# Zinc finger protein 106 (Zfp106), Rattus norvegicus

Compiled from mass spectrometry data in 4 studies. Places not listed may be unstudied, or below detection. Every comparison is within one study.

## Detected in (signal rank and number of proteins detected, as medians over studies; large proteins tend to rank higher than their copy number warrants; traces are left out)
* heart primordium: #2700 of 7200 (1 study)
* primitive heart tube: #4300 of 7100 (1 study)

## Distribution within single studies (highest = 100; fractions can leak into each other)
* fractions of INS-1E cells: nucleus 100, whole 9, membranes 9

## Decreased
* 3 days of differentiation vs undifferentiated myoblasts, in membrane-enriched fraction of rat L6 myoblast cell line differentiated into myotubes: 1.7× (n=3)
* 7-day myotubes vs undifferentiated myoblasts, in membrane-enriched fraction of rat L6 myoblast cell line differentiated into myotubes: 2.3× (n=3)

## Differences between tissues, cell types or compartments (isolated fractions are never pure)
* nucleus vs total lysate, in Rattus norvegicus INS-1E cells: 10× higher (n=3)

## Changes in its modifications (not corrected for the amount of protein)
* S1367 phosphorylation (A0A0G2K2F8): hyperosmotic stress vs untreated, in differentiated rat L6 myotubes: 2× lower (n=3)
* S874 phosphorylation (A0A0G2K2F8): hyperosmotic stress vs untreated, in differentiated rat L6 myotubes: 2.2× higher (n=3)
* T1369 phosphorylation (A0A0G2K2F8): hyperosmotic stress vs untreated, in differentiated rat L6 myotubes: 2.4× lower (n=3)